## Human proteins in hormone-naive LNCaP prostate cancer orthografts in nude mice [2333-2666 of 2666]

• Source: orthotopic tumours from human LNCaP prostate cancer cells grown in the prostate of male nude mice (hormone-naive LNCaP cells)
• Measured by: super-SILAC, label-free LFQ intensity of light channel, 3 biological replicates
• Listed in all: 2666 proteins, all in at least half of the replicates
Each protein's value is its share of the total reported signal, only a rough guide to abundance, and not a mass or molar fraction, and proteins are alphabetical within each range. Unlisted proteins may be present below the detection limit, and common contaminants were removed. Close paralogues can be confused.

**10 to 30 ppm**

| gene | accession | description |
| --- | --- | --- |
| ABCB10 | Q9NRK6 | ATP-binding cassette sub-family B member 10, mitochondrial |
| ABCD3 | P28288 | ATP-binding cassette sub-family D member 3 |
| ABRACL | Q9P1F3 | Costars family protein ABRACL |
| ABRAXAS2 | Q15018 | BRISC complex subunit Abraxas 2 |
| ACSS1 | Q9NUB1 | Acetyl-coenzyme A synthetase 2-like, mitochondrial |
| ADA | P00813 | Adenosine deaminase |
| ADD1 | P35611 | Alpha-adducin |
| ADIRF | Q15847 | Adipogenesis regulatory factor |
| ADSS1 | Q8N142 | Adenylosuccinate synthetase isozyme 1 |
| AKAP8L | Q9ULX6 | A-kinase anchor protein 8-like |
| AKT1S1 | Q96B36 | Proline-rich AKT1 substrate 1 |
| ANAPC1 | Q9H1A4 | Anaphase-promoting complex subunit 1 |
| ANKS1A | Q92625 | Ankyrin repeat and SAM domain-containing protein 1A |
| ARFGAP1 | Q8N6T3 | ADP-ribosylation factor GTPase-activating protein 1 |
| ARHGAP6 | O43182 | Rho GTPase-activating protein 6 |
| ARIH2 | O95376 | E3 ubiquitin-protein ligase ARIH2 |
| ARPC3 | O15145 | Actin-related protein 2/3 complex subunit 3 |
| ARPIN | Q7Z6K5 | Arpin |
| ARSA | P15289 | Arylsulfatase A |
| ARVCF | B9EH95 | Armadillo repeat gene deletes in velocardiofacial syndrome |
| ASCC2 | Q9H1I8 | Activating signal cointegrator 1 complex subunit 2 |
| ATP6V1D | Q9Y5K8 | V-type proton ATPase subunit D |
| AVL9 | Q8NBF6 | Late secretory pathway protein AVL9 homolog |
| B3GALT6 | Q96L58 | Beta-1,3-galactosyltransferase 6 |
| BABAM1 | Q9NWV8 | BRISC and BRCA1-A complex member 1 |
| BAG3 | O95817 | BAG family molecular chaperone regulator 3 |
| BAZ1A | Q9NRL2 | Bromodomain adjacent to zinc finger domain protein 1A |
| BCKDHA | P12694 | 2-oxoisovalerate dehydrogenase subunit alpha, mitochondrial |
| BLOC1S6 | Q9UL45 | Biogenesis of lysosome-related organelles complex 1 subunit 6 |
| BPGM | P07738 | Bisphosphoglycerate mutase |
| BRD3 | Q15059 | Bromodomain-containing protein 3 |
| BRD4 | O60885 | Bromodomain-containing protein 4 |
| BRD7 | Q9NPI1 | Bromodomain-containing protein 7 |
| C1orf122 | Q6ZSJ8 | Uncharacterized protein C1orf122 |
| C1orf174 | Q8IYL3 | UPF0688 protein C1orf174 |
| C5orf24 | Q7Z6I8 | UPF0461 protein C5orf24 |
| CA12 | O43570 | Carbonic anhydrase 12 |
| CASP2 | P42575 | Caspase-2 |
| CASZ1 | Q86V15 | Zinc finger protein castor homolog 1 |
| CBL | P22681 | E3 ubiquitin-protein ligase CBL |
| CCDC186 | Q7Z3E2 | Coiled-coil domain-containing protein 186 |
| CCDC43 | Q96MW1 | Coiled-coil domain-containing protein 43 |
| CCND1 | P24385 | G1/S-specific cyclin-D1 |
| CCNT1 | O60563 | Cyclin-T1 |
| CCT6A | P40227 | T-complex protein 1 subunit zeta |
| CD99 | P14209 | CD99 antigen |
| CDC42BPB | Q9Y5S2 | Serine/threonine-protein kinase MRCK beta |
| CDK5RAP2 | Q96SN8 | CDK5 regulatory subunit-associated protein 2 |
| CEP44 | Q9C0F1 | Centrosomal protein of 44 kDa |
| CFL2 | Q9Y281 | Cofilin-2 |
| CGREF1 | Q99674 | Cell growth regulator with EF hand domain protein 1 |
| CHCHD6 | Q9BRQ6 | MICOS complex subunit MIC25 |
| CHD8 | Q9HCK8 | Chromodomain-helicase-DNA-binding protein 8 |
| CHDH | Q8NE62 | Choline dehydrogenase, mitochondrial |
| CIZ1 | Q9ULV3 | Cip1-interacting zinc finger protein |
| CLYBL | Q8N0X4 | Citramalyl-CoA lyase, mitochondrial |
| CNNM4 | Q6P4Q7 | Metal transporter CNNM4 |
| CNOT3 | O75175 | CCR4-NOT transcription complex subunit 3 |
| CNPY2 | Q9Y2B0 | Protein canopy homolog 2 |
| COG3 | Q96JB2 | Conserved oligomeric Golgi complex subunit 3 |
| COMMD1 | Q8N668 | COMM domain-containing protein 1 |
| COPS7B | Q9H9Q2 | COP9 signalosome complex subunit 7b |
| CRELD1 | Q96HD1 | Protein disulfide isomerase CRELD1 |
| CRIP2 | P52943 | Cysteine-rich protein 2 |
| CTU2 | Q2VPK5 | Cytoplasmic tRNA 2-thiolation protein 2 |
| CUSTOS | Q96C57 | Protein CUSTOS |
| CWF19L1 | Q69YN2 | CWF19-like protein 1 |
| DCAF16 | Q9NXF7 | DDB1- and CUL4-associated factor 16 |
| DCK | P27707 | Deoxycytidine kinase |
| DHPS | P49366 | Deoxyhypusine synthase |
| DNAJC7 | Q99615 | DnaJ homolog subfamily C member 7 |
| EI24 | O14681 | Etoposide-induced protein 2.4 homolog |
| EMC8 | O43402 | ER membrane protein complex subunit 8 |
| EML3 | Q32P44 | Echinoderm microtubule-associated protein-like 3 |
| EMSY | Q7Z589 | BRCA2-interacting transcriptional repressor EMSY |
| ENTR1 | Q96C92 | Endosome-associated-trafficking regulator 1 |
| EPB41 | P11171 | Protein 4.1 |
| EPDR1 | Q9UM22 | Mammalian ependymin-related protein 1 |
| ERCC6 | Q03468 | DNA excision repair protein ERCC-6 |
| ESF1 | Q9H501 | ESF1 homolog |
| EXD2 | Q9NVH0 | Exonuclease 3'-5' domain-containing protein 2 |
| EXOC6 | Q8TAG9 | Exocyst complex component 6 |
| EXOC8 | Q8IYI6 | Exocyst complex component 8 |
| FABP5 | Q01469 | Fatty acid-binding protein 5 |
| FAM83H | Q6ZRV2 | Protein FAM83H |
| FBXL18 | Q96ME1 | F-box/LRR-repeat protein 18 |
| FBXO4 | Q9UKT5 | F-box only protein 4 |
| FDX2 | Q6P4F2 | Ferredoxin-2, mitochondrial |
| FMR1 | Q06787 | Fragile X messenger ribonucleoprotein 1 |
| FXN | Q16595 | Frataxin, mitochondrial |
| GAPVD1 | Q14C86 | GTPase-activating protein and VPS9 domain-containing protein 1 |
| GCC1 | Q96CN9 | GRIP and coiled-coil domain-containing protein 1 |
| GINS4 | Q9BRT9 | DNA replication complex GINS protein SLD5 |
| GIT1 | Q9Y2X7 | ARF GTPase-activating protein GIT1 |
| GLRX5 | Q86SX6 | Glutaredoxin-related protein 5, mitochondrial |
| GNA13 | Q14344 | Guanine nucleotide-binding protein subunit alpha-13 |
| GOLGA1 | Q92805 | Golgin subfamily A member 1 |
| GORASP1 | Q9BQQ3 | Golgi reassembly-stacking protein 1 |
| GPN3 | Q9UHW5 | GPN-loop GTPase 3 |
| GRB10 | Q13322 | Growth factor receptor-bound protein 10 |
| GRIPAP1 | Q4V328 | GRIP1-associated protein 1 |
| GRK2 | P25098 | Beta-adrenergic receptor kinase 1 |
| GRN | P28799 | Progranulin |
| GSTA1/GSTA2/GSTA3 | P08263 | Glutathione S-transferase A1 |
| GTF2E1 | P29083 | General transcription factor IIE subunit 1 |
| GTF2F2 | P13984 | General transcription factor IIF subunit 2 |
| GTPBP3 | Q969Y2 | 5-taurinomethyluridine-[tRNA] synthase subunit GTPB3, mitochondrial |
| HAUS8 | Q9BT25 | HAUS augmin-like complex subunit 8 |
| HEXIM1 | O94992 | Protein HEXIM1 |
| HID1 | Q8IV36 | Protein HID1 |
| HMGN4 | O00479 | High mobility group nucleosome-binding domain-containing protein 4 |
| HMOX2 | P30519 | Heme oxygenase 2 |
| HNRNPD | Q14103 | Heterogeneous nuclear ribonucleoprotein D0 |
| HOXB13 | Q92826 | Homeobox protein Hox-B13 |
| HP1BP3 | Q5SSJ5 | Heterochromatin protein 1-binding protein 3 |
| HPCAL1 | P37235 | Hippocalcin-like protein 1 |
| HPRT1 | P00492 | Hypoxanthine-guanine phosphoribosyltransferase |
| HSBP1 | O75506 | Heat shock factor-binding protein 1 |
| HSPBP1 | Q9NZL4 | Hsp70-binding protein 1 |
| HSPG2 | P98160 | Basement membrane-specific heparan sulfate proteoglycan core protein |
| IFT57 | Q9NWB7 | Intraflagellar transport protein 57 homolog |
| IKBIP | Q70UQ0 | Inhibitor of nuclear factor kappa-B kinase-interacting protein |
| ILKAP | Q9H0C8 | Integrin-linked kinase-associated serine/threonine phosphatase 2C |
| INTS15 | Q96N11 | Integrator complex subunit 15 |
| INTS6 | Q9UL03 | Integrator complex subunit 6 |
| INTS7 | Q9NVH2 | Integrator complex subunit 7 |
| ITSN2 | Q9NZM3 | Intersectin-2 |
| JAG1 | P78504 | Protein jagged-1 |
| JMJD6 | Q6NYC1 | Bifunctional arginine demethylase and lysyl-hydroxylase JMJD6 |
| KDM2A | Q9Y2K7 | Lysine-specific demethylase 2A |
| KHDRBS3 | O75525 | KH domain-containing, RNA-binding, signal transduction-associated protein 3 |
| KIAA1217 | Q5T5P2 | Sickle tail protein homolog |
| KIF11 | P52732 | Kinesin-like protein KIF11 |
| KIF20A | O95235 | Kinesin-like protein KIF20A |
| KLHDC4 | Q8TBB5 | Kelch domain-containing protein 4 |
| LAMB1 | P07942 | Laminin subunit beta-1 |
| LGALS8 | O00214 | Galectin-8 |
| LHPP | Q9H008 | Phospholysine phosphohistidine inorganic pyrophosphate phosphatase |
| LMAN2L | Q9H0V9 | VIP36-like protein |
| LRATD2 | Q96KN1 | Protein LRATD2 |
| LTA4H | P09960 | Leukotriene A-4 hydrolase |
| LTV1 | Q96GA3 | Protein LTV1 homolog |
| LYN | P07948 | Tyrosine-protein kinase Lyn |
| MACROH2A2 | Q9P0M6 | Core histone macro-H2A.2 |
| MCCC2 | Q9HCC0 | Methylcrotonoyl-CoA carboxylase beta chain, mitochondrial |
| MED24 | O75448 | Mediator of RNA polymerase II transcription subunit 24 |
| MEN1 | O00255 | Menin |
| MICAL1 | Q8TDZ2 | [F-actin]-monooxygenase MICAL1 |
| MICALL1 | Q8N3F8 | MICAL-like protein 1 |
| MIEN1 | Q9BRT3 | Migration and invasion enhancer 1 |
| MIGA1 | Q8NAN2 | Mitoguardin 1 |
| MIS12 | Q9H081 | Protein MIS12 homolog |
| MOCS3 | O95396 | Adenylyltransferase and sulfurtransferase MOCS3 |
| MPRIP | Q6WCQ1 | Myosin phosphatase Rho-interacting protein |
| MRPS10 | P82664 | Small ribosomal subunit protein uS10m |
| MSTO1 | Q9BUK6 | Protein misato homolog 1 |
| MTCL2 | O94964 | Microtubule cross-linking factor 2 |
| MTMR12 | Q9C0I1 | Myotubularin-related protein 12 |
| MTMR9 | Q96QG7 | Myotubularin-related protein 9 |
| MTUS1 | Q9ULD2 | Microtubule-associated tumor suppressor 1 |
| NAALADL2 | Q58DX5 | Inactive N-acetylated-alpha-linked acidic dipeptidase-like protein 2 |
| NAV1 | Q8NEY1 | Neuron navigator 1 |
| NBN | O60934 | Nibrin |
| NCKIPSD | Q9NZQ3 | NCK-interacting protein with SH3 domain |
| NECTIN1 | Q15223 | Nectin-1 |
| NELFE | P18615 | Negative elongation factor E |
| NFKB1 | P19838 | Nuclear factor NF-kappa-B p105 subunit |
| NFU1 | Q9UMS0 | NFU1 iron-sulfur cluster scaffold homolog, mitochondrial |
| NHEJ1 | Q9H9Q4 | Non-homologous end-joining factor 1 |
| NKRF | O15226 | NF-kappa-B-repressing factor |
| NPTN | Q9Y639 | Neuroplastin |
| NSMCE3 | Q96MG7 | Non-structural maintenance of chromosomes element 3 homolog |
| NSRP1 | Q9H0G5 | Nuclear speckle splicing regulatory protein 1 |
| NSUN4 | Q96CB9 | 5-cytosine rRNA methyltransferase NSUN4 |
| OAS3 | Q9Y6K5 | 2'-5'-oligoadenylate synthase 3 |
| OGFOD3 | Q6PK18 | 2-oxoglutarate and iron-dependent oxygenase domain-containing protein 3 |
| ORC4 | O43929 | Origin recognition complex subunit 4 |
| OTUB1 | Q96FW1 | Ubiquitin thioesterase OTUB1 |
| PAXBP1 | Q9Y5B6 | PAX3- and PAX7-binding protein 1 |
| PBXIP1 | Q96AQ6 | Pre-B-cell leukemia transcription factor-interacting protein 1 |
| PDCD5 | O14737 | Programmed cell death protein 5 |
| PDK1 | Q15118 | [Pyruvate dehydrogenase (acetyl-transferring)] kinase isozyme 1, mitochondrial |
| PEX1 | O43933 | Peroxisomal ATPase PEX1 |
| PGPEP1 | Q9NXJ5 | Pyroglutamyl-peptidase 1 |
| PHF8 | Q9UPP1 | Histone lysine demethylase PHF8 |
| PHKA2 | P46019 | Phosphorylase b kinase regulatory subunit alpha, liver isoform |
| PHKG2 | P15735 | Phosphorylase b kinase gamma catalytic chain, liver/testis isoform |
| PIK3C2A | O00443 | Phosphatidylinositol 4-phosphate 3-kinase C2 domain-containing subunit alpha |
| PLIN2 | Q99541 | Perilipin-2 |
| PODXL2 | Q9NZ53 | Podocalyxin-like protein 2 |
| POLR1F | Q3B726 | DNA-directed RNA polymerase I subunit RPA43 |
| POLR2M | P0CAP2 | DNA-directed RNA polymerase II subunit GRINL1A |
| PPIL2 | Q13356 | RING-type E3 ubiquitin-protein ligase PPIL2 |
| PPIL4 | Q8WUA2 | Peptidyl-prolyl cis-trans isomerase-like 4 |
| PPP4R2 | Q9NY27 | Serine/threonine-protein phosphatase 4 regulatory subunit 2 |
| PRC1 | O43663 | Protein regulator of cytokinesis 1 |
| PRKACB | P22694 | cAMP-dependent protein kinase catalytic subunit beta |
| PRMT9 | Q6P2P2 | Protein arginine N-methyltransferase 9 |
| PRPF39 | Q86UA1 | Pre-mRNA-processing factor 39 |
| PRR12 | Q9ULL5 | Proline-rich protein 12 |
| PSMD10 | O75832 | 26S proteasome non-ATPase regulatory subunit 10 |
| PSMD9 | O00233 | 26S proteasome non-ATPase regulatory subunit 9 |
| PSPC1 | Q8WXF1 | Paraspeckle component 1 |
| PTK2 | Q05397 | Focal adhesion kinase 1 |
| PTK7 | Q13308 | Inactive tyrosine-protein kinase 7 |
| R3HCC1 | Q9Y3T6 | R3H and coiled-coil domain-containing protein 1 |
| RALGAPA2 | Q2PPJ7 | Ral GTPase-activating protein subunit alpha-2 |
| RARS2 | Q5T160 | Probable arginine--tRNA ligase, mitochondrial |
| RASEF | Q8IZ41 | Ras and EF-hand domain-containing protein |
| RB1 | P06400 | Retinoblastoma-associated protein |
| RBFA | Q8N0V3 | Putative ribosome-binding factor A, mitochondrial |
| RBIS | Q8N0T1 | Ribosomal biogenesis factor |
| RBM33 | Q96EV2 | RNA-binding protein 33 |
| RDH14 | Q9HBH5 | Retinol dehydrogenase 14 |
| REPS1 | Q96D71 | RalBP1-associated Eps domain-containing protein 1 |
| REXO4 | Q9GZR2 | RNA exonuclease 4 |
| RINT1 | Q6NUQ1 | RAD50-interacting protein 1 |
| RMND1 | Q9NWS8 | Required for meiotic nuclear division protein 1 homolog |
| RNF20 | Q5VTR2 | E3 ubiquitin-protein ligase BRE1A |
| ROCK1 | Q13464 | Rho-associated protein kinase 1 |
| ROCK2 | O75116 | Rho-associated protein kinase 2 |
| RPAP2 | Q8IXW5 | Putative RNA polymerase II subunit B1 CTD phosphatase RPAP2 |
| RPP21 | Q9H633 | Ribonuclease P protein subunit p21 |
| RRM2 | P31350 | Ribonucleoside-diphosphate reductase subunit M2 |
| RTF2 | Q9BY42 | Replication termination factor 2 |
| SAFB2 | Q14151 | Scaffold attachment factor B2 |
| SBF2 | Q86WG5 | Myotubularin-related protein 13 |
| SCAF1 | Q9H7N4 | Splicing factor, arginine/serine-rich 19 |
| SCAF4 | O95104 | SR-related and CTD-associated factor 4 |
| SEPTIN9 | Q9UHD8 | Septin-9 |
| SERPINB1 | P30740 | Leukocyte elastase inhibitor |
| SIRT1 | Q96EB6 | NAD-dependent protein deacetylase sirtuin-1 |
| SLC25A40 | Q8TBP6 | Mitochondrial glutathione transporter SLC25A40 |
| SLC30A4 | O14863 | Probable proton-coupled zinc antiporter SLC30A4 |
| SLC4A1AP | Q9BWU0 | Kanadaptin |
| SLMAP | Q14BN4 | Sarcolemmal membrane-associated protein |
| SMYD3 | Q9H7B4 | Histone-lysine N-methyltransferase SMYD3 |
| SPAG7 | O75391 | Sperm-associated antigen 7 |
| SPC24 | Q8NBT2 | Kinetochore protein Spc24 |
| SPG7 | Q9UQ90 | Mitochondrial inner membrane m-AAA protease component paraplegin |
| SPTBN1 | Q01082 | Spectrin beta chain, non-erythrocytic 1 |
| SRCAP | Q6ZRS2 | Helicase SRCAP |
| STEAP3 | Q658P3 | Metalloreductase STEAP3 |
| STK24 | Q9Y6E0 | Serine/threonine-protein kinase 24 |
| STK3 | Q13188 | Serine/threonine-protein kinase 3 |
| STRN4 | Q9NRL3 | Striatin-4 |
| STX6 | O43752 | Syntaxin-6 |
| SUGP1 | Q8IWZ8 | SURP and G-patch domain-containing protein 1 |
| SUPT6H | Q7KZ85 | Transcription elongation factor SPT6 |
| SURF6 | O75683 | Surfeit locus protein 6 |
| SYNE2 | Q8WXH0 | Nesprin-2 |
| TACC3 | Q9Y6A5 | Transforming acidic coiled-coil-containing protein 3 |
| TASOR | Q9UK61 | Protein TASOR |
| TBC1D10B | Q4KMP7 | TBC1 domain family member 10B |
| TCEA1 | P23193 | Transcription elongation factor A protein 1 |
| TCEA3 | O75764 | Transcription elongation factor A protein 3 |
| THBS1 | P07996 | Thrombospondin-1 |
| TJP1 | Q07157 | Tight junction protein 1 |
| TJP2 | Q9UDY2 | Tight junction protein 2 |
| TMEM106B | Q9NUM4 | Transmembrane protein 106B |
| TMEM126A | Q9H061 | Transmembrane protein 126A |
| TMEM238 | C9JI98 | Transmembrane protein 238 |
| TMEM41A | Q96HV5 | Transmembrane protein 41A |
| TPX2 | Q9ULW0 | Targeting protein for Xklp2 |
| TRAPPC6B | Q86SZ2 | Trafficking protein particle complex subunit 6B |
| TRIM25 | Q14258 | E3 ubiquitin/ISG15 ligase TRIM25 |
| TRIM56 | Q9BRZ2 | E3 ubiquitin-protein ligase TRIM56 |
| TRIOBP | Q9H2D6 | TRIO and F-actin-binding protein |
| TRMT10A | Q8TBZ6 | tRNA methyltransferase 10 homolog A |
| TRPM4 | Q8TD43 | Transient receptor potential cation channel subfamily M member 4 |
| UAP1L1 | Q3KQV9 | UDP-N-acetylhexosamine pyrophosphorylase-like protein 1 |
| UBE2J1 | Q9Y385 | Ubiquitin-conjugating enzyme E2 J1 |
| UBLCP1 | Q8WVY7 | Ubiquitin-like domain-containing CTD phosphatase 1 |
| UCHL3 | P15374 | Ubiquitin carboxyl-terminal hydrolase isozyme L3 |
| UCK2 | Q9BZX2 | Uridine-cytidine kinase 2 |
| UHRF1 | Q96T88 | E3 ubiquitin-protein ligase UHRF1 |
| UIMC1 | Q96RL1 | BRCA1-A complex subunit RAP80 |
| UNG | P13051 | Uracil-DNA glycosylase |
| VEZT | Q9HBM0 | Vezatin |
| VPS37C | A5D8V6 | Vacuolar protein sorting-associated protein 37C |
| WAPL | Q7Z5K2 | Wings apart-like protein homolog |
| WDR37 | Q9Y2I8 | WD repeat-containing protein 37 |
| WDR89 | Q96FK6 | WD repeat-containing protein 89 |
| WFS1 | O76024 | Wolframin |
| WNK1 | Q9H4A3 | Serine/threonine-protein kinase WNK1 |
| ZC3H11A | O75152 | Zinc finger CCCH domain-containing protein 11A |
| ZC3H13 | Q5T200 | Zinc finger CCCH domain-containing protein 13 |
| ZC3H4 | Q9UPT8 | Zinc finger CCCH domain-containing protein 4 |
| ZFYVE19 | Q96K21 | Abscission/NoCut checkpoint regulator |
| ZNF331 | Q9NQX6 | Zinc finger protein 331 |
| ZNF687 | Q8N1G0 | Zinc finger protein 687 |
| ZNF787 | Q6DD87 | Zinc finger protein 787 |
| ZNF830 | Q96NB3 | Zinc finger protein 830 |
| ZZEF1 | O43149 | Zinc finger ZZ-type and EF-hand domain-containing protein 1 |

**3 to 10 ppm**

| gene name | protein id | description |
| --- | --- | --- |
| ANXA3 | P12429 | Annexin A3 |
| C2CD2L | O14523 | Phospholipid transfer protein C2CD2L |
| COPRS | Q9NQ92 | Coordinator of PRMT5 and differentiation stimulator |
| CRACR2B | Q8N4Y2 | EF-hand calcium-binding domain-containing protein 4A |
| CXXC1 | Q9P0U4 | CXXC-type zinc finger protein 1 |
| DNAJC21 | Q5F1R6 | DnaJ homolog subfamily C member 21 |
| EHBP1 | Q8NDI1 | EH domain-binding protein 1 |
| FGD4 | Q96M96 | FYVE, RhoGEF and PH domain-containing protein 4 |
| FNBP1 | Q96RU3 | Formin-binding protein 1 |
| HEXIM2 | Q96MH2 | Protein HEXIM2 |
| HSPB6 | O14558 | Heat shock protein beta-6 |
| HTD2 | P86397 | Hydroxyacyl-thioester dehydratase type 2, mitochondrial |
| IFI30 | P13284 | Gamma-interferon-inducible lysosomal thiol reductase |
| IWS1 | Q96ST2 | Protein IWS1 homolog |
| LYRM1 | O43325 | LYR motif-containing protein 1 |
| MGA | Q8IWI9 | MAX gene-associated protein |
| NF1 | P21359 | Neurofibromin |
| NOM1 | Q5C9Z4 | Nucleolar MIF4G domain-containing protein 1 |
| NPDC1 | Q9NQX5 | Neural proliferation differentiation and control protein 1 |
| PAGR1 | Q9BTK6 | PAXIP1-associated glutamate-rich protein 1 |
| PHF3 | Q92576 | PHD finger protein 3 |
| PTMA | P06454 | Prothymosin alpha |
| RBM23 | Q86U06 | Probable RNA-binding protein 23 |
| RCN3 | Q96D15 | Reticulocalbin-3 |
| RFX1 | P22670 | MHC class II regulatory factor RFX1 |
| RGS10 | O43665 | Regulator of G-protein signaling 10 |
| RPS6KA4 | O75676 | Ribosomal protein S6 kinase alpha-4 |
| RRAGC | Q9HB90 | Ras-related GTP-binding protein C |
| RSBN1L | Q6PCB5 | Lysine-specific demethylase RSBN1L |
| SARM1 | Q6SZW1 | NAD(+) hydrolase SARM1 |
| SIN3B | O75182 | Paired amphipathic helix protein Sin3b |
| SMIM1 | B2RUZ4 | Small integral membrane protein 1 |
| THOC2 | Q8NI27 | THO complex subunit 2 |
| TOMM20 | Q15388 | Mitochondrial import receptor subunit TOM20 homolog |
| VCPIP1 | Q96JH7 | Deubiquitinating protein VCPIP1 |
| VGF | O15240 | Neurosecretory protein VGF |
| ZFP37 | Q9Y6Q3 | Zinc finger protein 37 homolog |
| ZNF326 | Q5BKZ1 | DBIRD complex subunit ZNF326 |

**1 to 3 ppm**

| gene | protein id | description |
| --- | --- | --- |
| ZNF615 | Q8N8J6 | Zinc finger protein 615 |
| ZSWIM8 | A7E2V4 | Zinc finger SWIM domain-containing protein 8 |